**Rattus norvegicus Ttyh1, Protein tweety homolog 1 [P0C5X8]**

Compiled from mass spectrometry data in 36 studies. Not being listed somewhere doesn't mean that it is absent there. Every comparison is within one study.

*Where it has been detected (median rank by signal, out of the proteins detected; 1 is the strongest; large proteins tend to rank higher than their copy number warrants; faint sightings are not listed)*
* cerebellum molecular layer  #560 of 5100 (1 study)
* brain  #480 of 3200 (7 studies, 170 to 1400)
* cerebellar white matter  #600 of 4900 (1 study)
* neocortex  #530 of 3300 (1 study)
* spinal cord  #740 of 5500 (4 studies, 360 to 890)
* medial amygdala  #800 of 4500 (1 study)
* hippocampus  #840 of 4200 (10 studies, middle half 490 to 1500)
* cerebral cortex  #1000 of 3900 (1 study)
* frontal cortex  #1500 of 5800 (2 studies, 390 to 2600)
* nucleus accumbens  #1600 of 5900 (2 studies, 1300 to 1900)
* trigeminal ganglion  #1600 of 4800 (1 study)
* spinal dorsal horn  #980 of 1700 (1 study)
* lateral septum  #1600 of 3800 (1 study)
* cortical neurons  #2300 of 4700 (1 study)
* medial prefrontal cortex  #3100 of 4500 (1 study)
* neurointermediate lobe of pituitary  #4600 of 7000 (1 study)

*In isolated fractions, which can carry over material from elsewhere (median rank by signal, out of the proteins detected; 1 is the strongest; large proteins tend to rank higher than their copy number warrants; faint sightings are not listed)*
* hippocampus, synaptosomes  #220 of 2100 (1 study)
* striatum, membranes  #270 of 2400 (1 study)
* brain, synaptic vesicles  #480 of 3200 (1 study)
* prefrontal cortex, synaptosomes  #510 of 1800 (1 study)

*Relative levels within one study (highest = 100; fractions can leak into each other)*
* brain 100

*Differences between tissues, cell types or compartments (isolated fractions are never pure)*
* brain vs liver — Rattus norvegicus — quantified only in brain (n=3)
* liver vs brain — Rattus norvegicus — quantified only in brain (n=8, technical repeats)